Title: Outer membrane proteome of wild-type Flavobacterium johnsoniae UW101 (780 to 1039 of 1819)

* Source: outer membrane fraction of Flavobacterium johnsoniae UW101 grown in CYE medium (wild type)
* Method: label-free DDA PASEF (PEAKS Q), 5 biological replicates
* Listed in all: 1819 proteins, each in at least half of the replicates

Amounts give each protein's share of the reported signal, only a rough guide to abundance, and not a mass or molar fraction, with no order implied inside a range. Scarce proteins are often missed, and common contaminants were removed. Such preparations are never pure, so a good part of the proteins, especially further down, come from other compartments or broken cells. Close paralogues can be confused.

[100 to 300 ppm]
Gene,Protein
Fjoh_0010,Short-chain dehydrogenase/reductase SDR
Fjoh_0660,Tetratricopeptide repeat protein
Fjoh_0757,PKD domain containing protein
Fjoh_1016,DUF2807 domain-containing protein
Fjoh_1845,Protein-export membrane protein SecG
Fjoh_1895,ABC transporter related
Fjoh_2083,Response regulator receiver protein
Fjoh_2139,"Cytochrome c biogenesis protein, transmembrane region"
Fjoh_2200,ABC transporter related
Fjoh_2514,Nucleotide-diphospho-sugar transferase
Fjoh_2741,Hydrolase or acyltransferase (Alpha/beta hydrolase superfamily)-like protein
Fjoh_3394,Predicted acyl-CoA oxidase domain protein
Fjoh_4165,PrgI family protein
Fjoh_4758,OmpH family outer membrane protein
mfd,Transcription-repair-coupling factor
mqo,Probable malate:quinone oxidoreductase
valS,Valine--tRNA ligase

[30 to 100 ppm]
Symbol,Name
argF',N-succinylornithine carbamoyltransferase
argS,Arginine--tRNA ligase
asnC,Asparagine--tRNA ligase
ctaA,Heme A synthase
def,Peptide deformylase
der,GTPase Der
fabH,3-oxoacyl-[acyl-carrier-protein] synthase 3
Fjoh_0023,Type I phosphodiesterase/nucleotide pyrophosphatase
Fjoh_0044,Permease YjgP/YjgQ family protein
Fjoh_0048,Transketolase domain protein
Fjoh_0060,Ligand-binding SRPBCC domain-containing protein
Fjoh_0063,TetR_C_23 domain-containing protein
Fjoh_0108,Nucleoside-diphosphate-sugar pyrophosphorylase/translation initiation factor 2B gamma/epsilon subunits-like protein
Fjoh_0127,OMP_b-brl_2 domain-containing protein
Fjoh_0182,Pentapeptide repeat protein
Fjoh_0199,Thioredoxin reductase
Fjoh_0200,"Beta-1,3-glucanase-like protein"
Fjoh_0203,ParB-like partition protein
Fjoh_0210,"Peptidase family S54, Rhomboid family protein"
Fjoh_0215,TIGR02453 family protein
Fjoh_0233,GTP cyclohydrolase 1 type 2 homolog
Fjoh_0236,Pseudouridine synthase
Fjoh_0246,Peptidoglycan-binding LysM
Fjoh_0257,ABC transporter related
Fjoh_0267,Alkyl hydroperoxide reductase/ Thiol specific antioxidant/ Mal allergen
Fjoh_0302,"Membrane bound O-acyl transferase, MBOAT family protein"
Fjoh_0336,UDP-N-acetylmuramyl pentapeptide phosphotransferase/UDP-N-acetylglucosamine-1-phosphate transferase
Fjoh_0340,Candidate alpha-glycosyltransferase Glycosyltransferase family 4
Fjoh_0354,"dTDP-glucose 4,6-dehydratase"
Fjoh_0358,UDP-glucose 6-dehydrogenase
Fjoh_0366,Amidinotransferase
Fjoh_0407,Hypothetical lipoprotein
Fjoh_0415,Alpha-2-macroglobulin domain protein
Fjoh_0429,Peptidase family M3 Oligopeptidase A
Fjoh_0540,Colicin import membrane protein
Fjoh_0545,TonB-dependent receptor
Fjoh_0558,"Peptidase, membrane zinc metallopeptidase, putative"
Fjoh_0591,Major facilitator superfamily MFS_1
Fjoh_0598,Enoyl-CoA hydratase/isomerase
Fjoh_0652,Cytosine-specific methyltransferase
Fjoh_0657,Uncharacterized protein
Fjoh_0663,Hypothetical lipoprotein
Fjoh_0665,SusC-like TonB-dependent receptor
Fjoh_0693,Peptidase family S33
Fjoh_0710,Cystathionine gamma-lyase
Fjoh_0718,Protein BatD
Fjoh_0722,BatD-like protein
Fjoh_0755,Phosphoribosyl pyrophosphate synthase
Fjoh_0830,Aldo/keto reductase
Fjoh_0860,Band 7 protein
Fjoh_0891,PSP1 domain protein
Fjoh_0906,"Efflux transporter, RND family, MFP subunit"
Fjoh_0926,Lycopene beta and epsilon cyclase
Fjoh_0959,PgPepO oligopeptidase peptidase family M13
Fjoh_0962,Ferrous iron transport protein B
Fjoh_0998,Uncharacterized protein
Fjoh_1012,Glutamine--tRNA ligase
Fjoh_1067,Peptidase subfamily M23B-like protein
Fjoh_1079,Candidate beta-glycosyltransferase Glycosyltransferase family 2
Fjoh_1108,WG repeat-containing protein
Fjoh_1126,Ribose-phosphate diphosphokinase
Fjoh_1184,FeS assembly protein SufB
Fjoh_1190,"Peptidase families S8 and S53, subtilisin, kexin, sedolisin"
Fjoh_1218,"Peptidase U61, LD-carboxypeptidase A"
Fjoh_1267,"Efflux transporter, RND family, MFP subunit"
Fjoh_1279,Phospholipid/glycerol acyltransferase
Fjoh_1291,Response regulator receiver protein
Fjoh_1313,Prolyl oligopeptidase peptidase family S9
Fjoh_1328,"L,D-TPase catalytic domain-containing protein"
Fjoh_1360,Peptidase subfamily M20A peptidase dimerisation domain protein
Fjoh_1384,Ribosomal large subunit pseudouridine synthase B
Fjoh_1398,Candidate alpha glycosidase Glycoside hydrolase family 13
Fjoh_1426,NLP/P60 protein peptidase family C40
Fjoh_1430,Carboxyl-terminal processing peptidase-1
Fjoh_1433,"RNA polymerase, sigma 70 subunit, RpoD family"
Fjoh_1442,Integral membrane sensor signal transduction histidine kinase
Fjoh_1455,Peptidoglycan glycosyltransferase
Fjoh_1468,Dihydrofolate reductase
Fjoh_1472,BFN domain-containing protein
Fjoh_1474,Electron transfer flavoprotein beta-subunit
Fjoh_1491,O-acetylhomoserine/O-acetylserine sulfhydrylase
Fjoh_1502,Sulfate adenylyltransferase subunit 2
Fjoh_1503,Sulfate adenylyltransferase
Fjoh_1515,TonB-dependent receptor
Fjoh_1543,Peptidase subfamily M16B-like protein
Fjoh_1562,Candidate beta-glycosidase Glycoside hydrolase family 30
Fjoh_1662,Uncharacterized protein
Fjoh_1676,Nitrogen-fixing NifU domain protein
Fjoh_1701,"Trigger factor, N-terminal domain protein"
Fjoh_1726,3-deoxy-D-manno-octulosonic acid transferase
Fjoh_1728,UDP-glucose 4-epimerase
Fjoh_1730,Malonyl CoA-acyl carrier protein transacylase
Fjoh_1758,ApaG domain protein
Fjoh_1771,CarboxypepD_reg-like domain-containing protein
Fjoh_1801,Peptidase family S33
Fjoh_1859,DUF983 domain-containing protein
Fjoh_1868,Exopolyphosphatase-like protein
Fjoh_1903,Uncharacterized protein
Fjoh_1945,DUF3467 domain-containing protein
Fjoh_1993,"Xylan alpha-1,2-glucuronidase"
Fjoh_2008,SusC-like TonB-dependent receptor
Fjoh_2015,GCN5-related N-acetyltransferase
Fjoh_2040,Alpha-L-fucosidase-like protein Glycoside hydrolase family 29
Fjoh_2049,MscS Mechanosensitive ion channel
Fjoh_2098,TonB-dependent receptor
Fjoh_2179,Hypothetical lipoprotein
Fjoh_2193,GreA/GreB family elongation factor
Fjoh_2202,Transcription termination factor-like protein
Fjoh_2246,Tetratricopeptide TPR_2 repeat protein
Fjoh_2320,"Ferritin, Dps family protein"
Fjoh_2342,Hypothetical lipoprotein
Fjoh_2358,Glycoside hydrolase family 92
Fjoh_2371,"Cl-channel, voltage-gated family protein"
Fjoh_2379,Peptidoglycan-binding LysM
Fjoh_2402,DEAD/DEAH box helicase domain protein
Fjoh_2423,DUF4834 family protein
Fjoh_2473,DNA topoisomerase (ATP-hydrolyzing)
Fjoh_2481,Hypothetical lipoprotein
Fjoh_2495,Putative RNA methylase
Fjoh_2499,Hypothetical lipoprotein
Fjoh_2512,Translation factor SUA5
Fjoh_2531,FUSC-like domain-containing protein
Fjoh_2535,"Putative transcriptional regulator, Crp/Fnr family"
Fjoh_2541,DsbD_2 domain-containing protein
Fjoh_2597,Phosphatidylserine decarboxylase related protein
Fjoh_2619,PASTA domain containing protein
Fjoh_2627,MscS Mechanosensitive ion channel
Fjoh_2725,PhoH family protein
Fjoh_2795,"Aminotransferase, class V"
Fjoh_2810,Deoxyhypusine synthase
Fjoh_2851,FAD-dependent pyridine nucleotide-disulphide oxidoreductase
Fjoh_2853,Uncharacterized protein
Fjoh_2859,Acetyl-coenzyme A synthetase
Fjoh_2900,UDP-3-O-(3-hydroxymyristoyl) glucosamine N-acyltransferase
Fjoh_2902,Acyl-(Acyl-carrier-protein)--UDP-N-acetylglucosamine O-acyltransferase
Fjoh_2913,DNA mismatch repair protein MutS domain protein
Fjoh_2922,Translation factor SUA5
Fjoh_3064,DUF3347 domain-containing protein
Fjoh_3108,T9SS type A sorting domain-containing protein
Fjoh_3227,"Transporter, hydrophobe/amphiphile efflux-1 (HAE1) family"
Fjoh_3331,TonB-dependent siderophore receptor
Fjoh_3392,Candidate beta-glucosidase Glycoside hydrolase family 3
Fjoh_3413,Agmatine deiminase
Fjoh_3463,Candidate beta-glycosyltransferase Glycosyltransferase family 2
Fjoh_3469,DNA uptake lipoprotein-like protein
Fjoh_3523,Hypothetical lipoprotein
Fjoh_3741,Male sterility C-terminal domain protein
Fjoh_3801,RagB/SusD domain protein
Fjoh_3830,Sodium/hydrogen exchanger
Fjoh_3831,Hypothetical lipoprotein
Fjoh_3874,Candidate beta-xylosidase Glycoside hydrolase family 3
Fjoh_3878,Candidate bifunctional acetylxylan esterase/feruloyl esterase Carbohydrate esterase family 1/carbohydrate esterase family 6
Fjoh_3902,Hydrogenase expression/formation protein HypE
Fjoh_3944,RagB/SusD domain protein
Fjoh_3951,Type IX secretion system membrane protein PorP/SprF
Fjoh_3986,"ABC transporter, ATPase subunit"
Fjoh_4062,Na+/H+ antiporter
Fjoh_4095,SusC-like TonB-dependent receptor
Fjoh_4200,"Xanthine dehydrogenase, molybdenum binding subunit apoprotein"
Fjoh_4201,"Molybdopterin dehydrogenase, FAD-binding"
Fjoh_4214,Xylose isomerase domain protein TIM barrel
Fjoh_4217,"Transcriptional regulator, GntR family"
Fjoh_4254,RagB/SusD domain protein
Fjoh_4260,KDPG and KHG aldolase
Fjoh_4268,Hypothetical lipoprotein
Fjoh_4285,Acriflavin resistance protein
Fjoh_4287,DUF4393 domain-containing protein
Fjoh_4302,Hypothetical lipoprotein
Fjoh_4472,Metal dependent phosphohydrolase
Fjoh_4477,Uncharacterized protein
Fjoh_4481,DUF1349 domain-containing protein
Fjoh_4484,"Efflux transporter, RND family, MFP subunit"
Fjoh_4507,"Cl-channel, voltage-gated family protein"
Fjoh_4509,"Excinuclease ABC, A subunit"
Fjoh_4510,Cytokinin riboside 5'-monophosphate phosphoribohydrolase
Fjoh_4524,Phosphoribosylpyrophosphate synthetase
Fjoh_4528,Transport-associated protein
Fjoh_4585,Cell wall hydrolase/autolysin
Fjoh_4589,N-acetylglucosamine kinase-like protein
Fjoh_4630,Alginate_exp domain-containing protein
Fjoh_4668,"ABC transporter, transmembrane region"
Fjoh_4673,Hypothetical lipoprotein
Fjoh_4689,"Beta-hydroxyacyl-(Acyl-carrier-protein) dehydratase, FabA/FabZ"
Fjoh_4702,Cytokinin riboside 5'-monophosphate phosphoribohydrolase
Fjoh_4708,Sodium/hydrogen exchanger
Fjoh_4709,L-serine dehydratase
Fjoh_4726,TonB-dependent receptor
Fjoh_4755,Acetyl-CoA acetyltransferase
Fjoh_4799,"6-phosphogluconate dehydrogenase, decarboxylating"
Fjoh_4820,DUF5009 domain-containing protein
Fjoh_4868,Aminopeptidase N-like protein peptidase family M1
Fjoh_4877,AAA ATPase
Fjoh_4890,Anthranilate synthase
Fjoh_4905,UPF0246 protein Fjoh_4905
Fjoh_4927,GAF domain-containing protein
Fjoh_4928,Metal dependent phosphohydrolase
Fjoh_4930,Hypothetical lipoprotein
Fjoh_4966,NLP/P60 protein
Fjoh_4997,Peptidyl-prolyl cis-trans isomerase
Fjoh_5016,Sodium/hydrogen exchanger
Fjoh_5017,Peroxidase
Fjoh_5038,Uncharacterized protein
Fjoh_5053,ABC transport system permease protein
Fjoh_5055,Hypothetical lipoprotein
Fjoh_5056,GCN5-related N-acetyltransferase
fmt,Methionyl-tRNA formyltransferase
fpaP,Proline iminopeptidase
ftsY,Signal recognition particle receptor FtsY
gltX,Glutamate--tRNA ligase
glyA,Serine hydroxymethyltransferase
gpmI,"2,3-bisphosphoglycerate-independent phosphoglycerate mutase"
guaA,GMP synthase [glutamine-hydrolyzing]
hemA1,Glutamyl-tRNA reductase 1
hisC,Histidinol-phosphate aminotransferase
hisG,ATP phosphoribosyltransferase
kup,Probable potassium transport system protein Kup
leuS,Leucine--tRNA ligase
menD,2-succinyl-5-enolpyruvyl-6-hydroxy-3-cyclohexene-1-carboxylate synthase
metZ,O-succinylhomoserine sulfhydrylase
mnmG,tRNA uridine 5-carboxymethylaminomethyl modification enzyme MnmG
mraZ,Transcriptional regulator MraZ
murA,UDP-N-acetylglucosamine 1-carboxyvinyltransferase
murE,"UDP-N-acetylmuramoyl-L-alanyl-D-glutamate--2,6-diaminopimelate ligase"
murQ,N-acetylmuramic acid 6-phosphate etherase
nadA,Quinolinate synthase
nuoB,NADH-quinone oxidoreductase subunit B
nuoE,NADH dehydrogenase subunit E
nuoG,NADH dehydrogenase subunit G
pfkA,ATP-dependent 6-phosphofructokinase
polA,DNA polymerase I
prfA,Peptide chain release factor 1
prfC,Peptide chain release factor 3
pyrG,CTP synthase
rho,Transcription termination factor Rho
ribB,"3,4-dihydroxy-2-butanone 4-phosphate synthase"
rnc,Ribonuclease 3
rnr,Ribonuclease R
rsfS,Ribosomal silencing factor RsfS
rsmG,Ribosomal RNA small subunit methyltransferase G
tatA,Sec-independent protein translocase protein TatA
trmB,tRNA (guanine-N(7)-)-methyltransferase
ydiU,Protein nucleotidyltransferase YdiU
zwf,Glucose-6-phosphate 1-dehydrogenase